Macaca mulatta PSMD3, 26S proteasome non-ATPase regulatory subunit 3 [F6UFI7]

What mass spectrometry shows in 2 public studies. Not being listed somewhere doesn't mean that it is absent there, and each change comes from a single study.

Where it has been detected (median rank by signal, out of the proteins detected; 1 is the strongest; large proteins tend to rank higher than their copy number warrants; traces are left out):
- heart; #420 of 3300 (1 study)
- ovary; #790 of 4400 (1 study)
- pituitary gland; #1100 of 7200 (1 study)
- seminal plasma; #630 of 1600 (1 study)
- adrenal gland; #1300 of 7100 (1 study)
- duodenum; #1300 of 5900 (1 study)
- supramarginal gyrus; #1400 of 6200 (1 study)
- superior temporal gyrus; #1400 of 6000 (1 study)
- facial skin; #1100 of 3400 (1 study)
- carotid artery; #1300 of 4500 (1 study)
- kidney; #1600 of 5900 (1 study)
- pancreas; #1500 of 5300 (1 study)
- stomach; #1700 of 6600 (1 study)
- frontal pole; #1700 of 6000 (1 study)
- aortic arch; #1600 of 4800 (1 study)
- spleen; #1900 of 6400 (1 study)
- hypothalamus; #1800 of 6100 (1 study)
- liver; #1700 of 4900 (1 study)
- hippocampus; #1800 of 5800 (1 study)
- fallopian tube; #2000 of 6400 (1 study)
- thymus; #2100 of 6800 (1 study)
- ileocecum; #2100 of 5300 (1 study)
- lung; #2400 of 6200 (1 study)
- cecum; #2500 of 6500 (1 study)
- thyroid gland; #2200 of 5000 (1 study)
- skin of back; #2700 of 5300 (1 study)
- femoral artery; #2300 of 3500 (1 study)
- uterus; #2700 of 4800 (1 study)